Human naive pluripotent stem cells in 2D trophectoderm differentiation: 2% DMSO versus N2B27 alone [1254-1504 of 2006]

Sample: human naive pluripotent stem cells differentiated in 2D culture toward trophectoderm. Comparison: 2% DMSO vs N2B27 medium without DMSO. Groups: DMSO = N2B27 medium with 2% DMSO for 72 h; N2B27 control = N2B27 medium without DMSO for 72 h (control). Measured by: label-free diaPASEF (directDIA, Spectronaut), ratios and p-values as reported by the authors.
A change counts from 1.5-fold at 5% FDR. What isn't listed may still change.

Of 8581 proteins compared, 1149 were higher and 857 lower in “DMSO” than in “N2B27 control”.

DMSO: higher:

| symbol | name | factor |
| --- | --- | --- |
| FIG4 | Polyphosphoinositide phosphatase | 1.7x |
| HERC4 | Probable E3 ubiquitin-protein ligase HERC4 | 1.7x |
| PHYH | Phytanoyl-CoA dioxygenase, peroxisomal | 1.7x |
| ARHGAP18 | Rho GTPase-activating protein 18 | 1.7x |
| ATP11B | Phospholipid-transporting ATPase IF | 1.7x |
| LOXL2 | Lysyl oxidase homolog 2 | 1.7x |
| NEO1 | Neogenin | 1.7x |
| TJP3 | Tight junction protein ZO-3 | 1.7x |
| ECHS1 | Enoyl-CoA hydratase, mitochondrial | 1.7x |
| STAU2 | Double-stranded RNA-binding protein Staufen homolog 2 | 1.7x |
| IGSF8 | Immunoglobulin superfamily member 8 | 1.7x |
| MEAK7 | MTOR-associated protein MEAK7 | 1.7x |
| ARSK | Arylsulfatase K | 1.7x |
| CDK5RAP3 | CDK5 regulatory subunit-associated protein 3 | 1.7x |
| VGLL4 | Transcription cofactor vestigial-like protein 4 | 1.7x |
| EML2 | Echinoderm microtubule-associated protein-like 2 | 1.7x |
| PABIR2 | PABIR family member 2 | 1.7x |
| TEX264 | Testis-expressed protein 264 | 1.7x |
| TSPAN4 | Tetraspanin-4 | 1.7x |
| RAB4A | Ras-related protein Rab-4A | 1.7x |
| MFSD3 | Major facilitator superfamily domain-containing protein 3 | 1.7x |
| HEXA | Beta-hexosaminidase subunit alpha | 1.7x |
| LRRC8D | Volume-regulated anion channel subunit LRRC8D | 1.7x |
| MCUB | Calcium uniporter regulatory subunit MCUb, mitochondrial | 1.7x |
| MBTPS2 | Membrane-bound transcription factor site-2 protease | 1.7x |
| LNX1 | E3 ubiquitin-protein ligase LNX | 1.7x |
| ABHD10 | Palmitoyl-protein thioesterase ABHD10, mitochondrial | 1.7x |
| DAG1 | Dystroglycan 1 | 1.7x |
| ATP6V1E1 | V-type proton ATPase subunit E 1 | 1.7x |
| HMGN5 | High mobility group nucleosome-binding domain-containing protein 5 | 1.7x |
| LMF2 | Lipase maturation factor 2 | 1.7x |
| UBLCP1 | Ubiquitin-like domain-containing CTD phosphatase 1 | 1.7x |
| LSS | Lanosterol synthase | 1.7x |
| MAGI3 | Membrane-associated guanylate kinase, WW and PDZ domain-containing protein 3 | 1.7x |
| ACSL3 | Fatty acid CoA ligase Acsl3 | 1.7x |
| TNFAIP1 | BTB/POZ domain-containing adapter for CUL3-mediated RhoA degradation protein 2 | 1.7x |
| SURF1 | Surfeit locus protein 1 | 1.7x |
| UEVLD | Ubiquitin-conjugating enzyme E2 variant 3 | 1.7x |
| SLC16A3 | Monocarboxylate transporter 4 | 1.7x |
| DNAJB2 | DnaJ homolog subfamily B member 2 | 1.7x |
| NSF | Vesicle-fusing ATPase | 1.7x |
| TLE3 | Transducin-like enhancer protein 3 | 1.7x |
| SNX10 | Sorting nexin-10 | 1.7x |
| ARV1 | Protein ARV1 | 1.7x |
| ACP3 | Prostatic acid phosphatase | 1.7x |
| GPHN | Gephyrin | 1.7x |
| DAPK1 | Death-associated protein kinase 1 | 1.7x |
| DCAF10 | DDB1- and CUL4-associated factor 10 | 1.7x |
| THEM6 | Protein THEM6 | 1.7x |
| SDF2 | Stromal cell-derived factor 2 | 1.7x |
| EHD1 | EH domain-containing protein 1 | 1.7x |
| ADAM10 | Disintegrin and metalloproteinase domain-containing protein 10 | 1.7x |
| LDB1 | LIM domain-binding protein 1 | 1.7x |
| SH3BGRL3 | SH3 domain-binding glutamic acid-rich-like protein 3 | 1.7x |
| CRTC3 | CREB-regulated transcription coactivator 3 | 1.7x |
| CRACD | Capping protein-inhibiting regulator of actin dynamics | 1.7x |
| UBE2F | NEDD8-conjugating enzyme UBE2F | 1.7x |
| GLT8D1 | Glycosyltransferase 8 domain-containing protein 1 | 1.7x |
| SNX7 | Sorting nexin-7 | 1.7x |
| GSE1 | Genetic suppressor element 1 | 1.7x |
| NSD2 | Histone-lysine N-methyltransferase NSD2 | 1.7x |
| KCTD12 | BTB/POZ domain-containing protein KCTD12 | 1.7x |
| FLOT1 | Flotillin-1 | 1.7x |
| TMCO3 | Transmembrane and coiled-coil domain-containing protein 3 | 1.7x |
| PCGF3 | Polycomb group RING finger protein 3 | 1.7x |
| NCOA6 | Nuclear receptor coactivator 6 | 1.7x |
| ALDH1A2 | Retinal dehydrogenase 2 | 1.7x |
| ASAP2 | Arf-GAP with SH3 domain, ANK repeat and PH domain-containing protein 2 | 1.7x |
| ELMOD2 | ELMO domain-containing protein 2 | 1.7x |
| RNF123 | E3 ubiquitin-protein ligase RNF123 | 1.7x |
| IL1RAP | Interleukin-1 receptor accessory protein | 1.7x |
| PI4KA | Phosphatidylinositol 4-kinase alpha | 1.7x |
| PARP14 | Protein mono-ADP-ribosyltransferase PARP14 | 1.7x |
| WWOX | WW domain-containing oxidoreductase | 1.7x |
| DDR1 | Epithelial discoidin domain-containing receptor 1 | 1.7x |
| SARAF | Store-operated calcium entry-associated regulatory factor | 1.7x |
| B3GAT3 | Galactosylgalactosylxylosylprotein 3-beta-glucuronosyltransferase 3 | 1.7x |
| BCAS3 | BCAS3 microtubule associated cell migration factor | 1.7x |
| DERA | Deoxyribose-phosphate aldolase | 1.7x |
| CLYBL | Citramalyl-CoA lyase, mitochondrial | 1.7x |
| MPV17 | Mitochondrial inner membrane protein Mpv17 | 1.7x |
| TNK2 | Activated CDC42 kinase 1 | 1.7x |
| PI4KB | Phosphatidylinositol 4-kinase beta | 1.7x |
| DDB2 | DNA damage-binding protein 2 | 1.7x |
| RFFL | E3 ubiquitin-protein ligase rififylin | 1.7x |
| PHC3 | Polyhomeotic-like protein 3 | 1.7x |
| GGPS1 | Geranylgeranyl pyrophosphate synthase | 1.7x |
| FNDC3A | Fibronectin type-III domain-containing protein 3A | 1.7x |
| STX7 | Syntaxin-7 | 1.7x |
| ATP6V1G1 | V-type proton ATPase subunit G 1 | 1.7x |
| GATA6 | Transcription factor GATA-6 | 1.7x |
| TBCK | TBC domain-containing protein kinase-like protein | 1.7x |
| NCKAP1L | Nck-associated protein 1-like | 1.7x |
| USP11 | Ubiquitin carboxyl-terminal hydrolase 11 | 1.7x |
| EHBP1L1 | EH domain-binding protein 1-like protein 1 | 1.7x |
| GLRX2 | Glutaredoxin-2, mitochondrial | 1.7x |
| MGST3 | Glutathione S-transferase 3, mitochondrial | 1.7x |
| STK39 | STE20/SPS1-related proline-alanine-rich protein kinase | 1.7x |
| COL6A1 | Collagen alpha-1(VI) chain | 1.7x |
| FAM91A1 | Protein FAM91A1 | 1.7x |
| ERLEC1 | Endoplasmic reticulum lectin 1 | 1.7x |
| ALG10/ALG10B | Dol-P-Glc:Glc(2)Man(9)GlcNAc(2)-PP-Dol alpha-1,2-glucosyltransferase | 1.7x |
| RALGAPB | Ral GTPase-activating protein subunit beta | 1.7x |
| GPD2 | Glycerol-3-phosphate dehydrogenase, mitochondrial | 1.7x |
| NCALD | Neurocalcin-delta | 1.7x |
| RMDN3 | Regulator of microtubule dynamics protein 3 | 1.7x |
| ANO10 | Anoctamin-10 | 1.7x |
| ELP6 | Elongator complex protein 6 | 1.7x |
| PTER | N-acetyltaurine hydrolase | 1.7x |
| VPS13A | Intermembrane lipid transfer protein VPS13A | 1.7x |
| LANCL1 | Glutathione S-transferase LANCL1 | 1.7x |
| PIK3C2B | Phosphatidylinositol 4-phosphate 3-kinase C2 domain-containing subunit beta | 1.7x |
| SLC44A1 | Choline transporter-like protein 1 | 1.7x |
| CNP | 2',3'-cyclic-nucleotide 3'-phosphodiesterase | 1.7x |
| NMT2 | Glycylpeptide N-tetradecanoyltransferase 2 | 1.7x |
| ACSL6 | Long-chain-fatty-acid--CoA ligase 6 | 1.7x |
| ZNF652 | Zinc finger protein 652 | 1.7x |
| PROS1 | Vitamin K-dependent protein S | 1.7x |
| ITGAV | Integrin alpha-V | 1.7x |
| LRCH4 | Leucine-rich repeat and calponin homology domain-containing protein 4 | 1.7x |
| DHTKD1 | 2-oxoadipate dehydrogenase complex component E1 | 1.7x |
| FKBP15 | FK506-binding protein 15 | 1.7x |
| HADHA | Trifunctional enzyme subunit alpha, mitochondrial | 1.7x |
| STARD10 | START domain-containing protein 10 | 1.7x |
| FKRP | Ribitol 5-phosphate transferase FKRP | 1.7x |

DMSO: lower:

| gene | description | factor |
| --- | --- | --- |
| NIP7 | 60S ribosome subunit biogenesis protein NIP7 homolog | 1.6x |
| ITPK1 | Inositol-tetrakisphosphate 1-kinase | 1.6x |
| CSNK2A2 | Casein kinase II subunit alpha' | 1.6x |
| ZNF462 | Zinc finger protein 462 | 1.6x |
| FGD6 | FYVE, RhoGEF and PH domain-containing protein 6 | 1.6x |
| LGALS1 | Galectin-1 | 1.6x |
| TTC31 | Tetratricopeptide repeat protein 31 | 1.6x |
| LZTS2 | Leucine zipper putative tumor suppressor 2 | 1.6x |
| C1QBP | Complement component 1 Q subcomponent-binding protein, mitochondrial | 1.6x |
| ZNHIT2 | Zinc finger HIT domain-containing protein 2 | 1.6x |
| TFAP4 | Transcription factor AP-4 | 1.6x |
| ZNF729 | Zinc finger protein 729 | 1.6x |
| ORC6 | Origin recognition complex subunit 6 | 1.6x |
| PEBP1 | Phosphatidylethanolamine-binding protein 1 | 1.6x |
| CLSPN | Claspin | 1.6x |
| GNL3 | Guanine nucleotide-binding protein-like 3 | 1.6x |
| JMJD1C | Probable JmjC domain-containing histone demethylation protein 2C | 1.6x |
| SLC38A1 | Sodium-coupled neutral amino acid symporter 1 | 1.6x |
| GMEB1 | Glucocorticoid modulatory element-binding protein 1 | 1.6x |
| NR2C1 | Nuclear receptor subfamily 2 group C member 1 | 1.6x |
| NUFIP1 | FMR1-interacting protein NUFIP1 | 1.6x |
| GFUS | GDP-L-fucose synthase | 1.6x |
| WNK2 | Serine/threonine-protein kinase WNK2 | 1.6x |
| DIMT1 | Dimethyladenosine transferase | 1.6x |
| CCDC124 | Coiled-coil domain-containing protein 124 | 1.6x |
| NOP16 | Nucleolar protein 16 | 1.6x |
| BRIP1 | Fanconi anemia group J protein | 1.6x |
| WDR4 | tRNA (guanine-N(7)-)-methyltransferase non-catalytic subunit WDR4 | 1.6x |
| ZNF391 | Zinc finger protein 391 | 1.6x |
| MDM4 | Protein Mdm4 | 1.6x |
| KCTD2 | BTB/POZ domain-containing protein KCTD2 | 1.6x |
| STMN1 | Stathmin | 1.6x |
| TRAF2 | TNF receptor-associated factor 2 | 1.6x |
| FTH1 | Ferritin heavy chain | 1.6x |
| C11orf98 | Uncharacterized protein C11orf98 | 1.6x |
| EPHB4 | Ephrin type-B receptor 4 | 1.6x |
| SSNA1 | Microtubule nucleation factor SSNA1 | 1.6x |
| L1CAM | Neural cell adhesion molecule L1 | 1.6x |
| RAD54B | DNA repair and recombination protein RAD54B | 1.6x |
| NADK | NAD kinase | 1.6x |
| DNAAF5 | Dynein axonemal assembly factor 5 | 1.6x |
| KMT2B | Histone-lysine N-methyltransferase 2B | 1.6x |
| PHLPP1 | PH domain leucine-rich repeat-containing protein phosphatase 1 | 1.6x |
| FBXL6 | F-box/LRR-repeat protein 6 | 1.6x |
| RTN4 | Reticulon-4 | 1.6x |
| PDCL | Phosducin-like protein | 1.6x |
| WIPF3 | WAS/WASL-interacting protein family member 3 | 1.6x |
| EEF1B2 | Elongation factor 1-beta | 1.6x |
| KAT8 | Histone acetyltransferase KAT8 | 1.6x |
| SDF2L1 | Stromal cell-derived factor 2-like protein 1 | 1.6x |
| DLGAP5 | Disks large-associated protein 5 | 1.6x |
| PARP2 | Poly [ADP-ribose] polymerase 2 | 1.6x |
| NFAT5 | Nuclear factor of activated T-cells 5 | 1.6x |
| UBXN8 | UBX domain-containing protein 8 | 1.6x |
| CDC34 | Ubiquitin-conjugating enzyme E2 R1 | 1.6x |
| WDR43 | WD repeat-containing protein 43 | 1.6x |
| FOXD3 | Forkhead box protein D3 | 1.6x |
| CENPM | Centromere protein M | 1.6x |
| ARHGEF10 | Rho guanine nucleotide exchange factor 10 | 1.6x |
| BLVRA | Biliverdin reductase A | 1.6x |
| SOX21 | Transcription factor SOX-21 | 1.6x |
| AEBP2 | Zinc finger protein AEBP2 | 1.6x |
| ZNF208 | Zinc finger protein 208 | 1.6x |
| PDCD2L | Programmed cell death protein 2-like | 1.6x |
| B3GALNT2 | UDP-GalNAc:beta-1,3-N-acetylgalactosaminyltransferase 2 | 1.6x |
| OIP5 | Protein Mis18-beta | 1.6x |
| NFX1 | Transcriptional repressor NF-X1 | 1.6x |
| SLF1 | SMC5-SMC6 complex localization factor protein 1 | 1.6x |
| DEAF1 | Deformed epidermal autoregulatory factor 1 homolog | 1.6x |
| TIMM13 | Mitochondrial import inner membrane translocase subunit Tim13 | 1.6x |
| GRB10 | Growth factor receptor-bound protein 10 | 1.6x |
| SH3BP4 | SH3 domain-binding protein 4 | 1.6x |
| SP2 | Transcription factor Sp2 | 1.6x |
| ESF1 | ESF1 homolog | 1.6x |
| VARS1 | Valine--tRNA ligase | 1.6x |
| LRP6 | Low-density lipoprotein receptor-related protein 6 | 1.6x |
| DCTPP1 | dCTP pyrophosphatase 1 | 1.6x |
| PAFAH1B3 | Platelet-activating factor acetylhydrolase IB subunit alpha1 | 1.6x |
| PHGDH | D-3-phosphoglycerate dehydrogenase | 1.6x |
| PNP | Purine nucleoside phosphorylase | 1.6x |
| PDXP | Chronophin | 1.6x |
| PDCD2 | Programmed cell death protein 2 | 1.6x |
| GRWD1 | Glutamate-rich WD repeat-containing protein 1 | 1.6x |
| E2F6 | Transcription factor E2F6 | 1.6x |
| METTL16 | RNA N(6)-adenosine-methyltransferase METTL16 | 1.6x |
| ENOPH1 | Enolase-phosphatase E1 | 1.6x |
| C9orf85 | Uncharacterized protein C9orf85 | 1.6x |
| PHC1 | Polyhomeotic-like protein 1 | 1.6x |
| ZCCHC9 | Zinc finger CCHC domain-containing protein 9 | 1.6x |
| BUD23 | 18S rRNA (guanine-N(7))-methyltransferase | 1.6x |
| PPAN | Suppressor of SWI4 1 homolog | 1.6x |
| SLC16A2 | Monocarboxylate transporter 8 | 1.6x |
| RIOX2 | Ribosomal oxygenase 2 | 1.6x |
| SLC20A1 | Sodium-dependent phosphate transporter 1 | 1.6x |
| CAVIN1 | Caveolae-associated protein 1 | 1.6x |
| URB1 | Nucleolar pre-ribosomal-associated protein 1 | 1.6x |
| CAMK1D | Calcium/calmodulin-dependent protein kinase type 1D | 1.6x |
| OSBPL10 | Oxysterol-binding protein-related protein 10 | 1.6x |
| UIMC1 | BRCA1-A complex subunit RAP80 | 1.6x |
| TWNK | Twinkle mtDNA helicase | 1.6x |
| C2CD5 | C2 domain-containing protein 5 | 1.6x |
| FRMPD1 | FERM and PDZ domain-containing protein 1 | 1.6x |
| CYP2S1 | Cytochrome P450 2S1 | 1.6x |
| CLPP | ATP-dependent Clp protease proteolytic subunit, mitochondrial | 1.6x |
| ZNF428 | Zinc finger protein 428 | 1.6x |
| CARM1 | Histone-arginine methyltransferase CARM1 | 1.6x |
| UBE2G1 | Ubiquitin-conjugating enzyme E2 G1 | 1.6x |
| ABCF2 | ATP-binding cassette sub-family F member 2 | 1.6x |
| HSPA9 | Stress-70 protein, mitochondrial | 1.6x |
| AKR1A1 | Aldo-keto reductase family 1 member A1 | 1.6x |
| PRMT1 | Protein arginine N-methyltransferase 1 | 1.6x |
| KDM4A | Lysine-specific demethylase 4A | 1.6x |
| SURF6 | Surfeit locus protein 6 | 1.6x |
| LARP6 | La-related protein 6 | 1.6x |
| CERS4 | Ceramide synthase 4 | 1.6x |
| RPP25L | Ribonuclease P protein subunit p25-like protein | 1.6x |
| FGFR3 | Fibroblast growth factor receptor 3 | 1.6x |
| TASOR2 | Protein TASOR 2 | 1.6x |
| DFFA | DNA fragmentation factor subunit alpha | 1.6x |
| RRP1 | Ribosomal RNA processing protein 1 homolog A | 1.6x |
| ZNF850 | Zinc finger protein 850 | 1.5x |
| LZTS1 | Leucine zipper putative tumor suppressor 1 | 1.5x |
| RECQL4 | ATP-dependent DNA helicase Q4 | 1.5x |
| WDHD1 | WD repeat and HMG-box DNA-binding protein 1 | 1.5x |
| APEX1 | DNA repair nuclease/redox regulator APEX1 | 1.5x |
| FSCN1 | Fascin | 1.5x |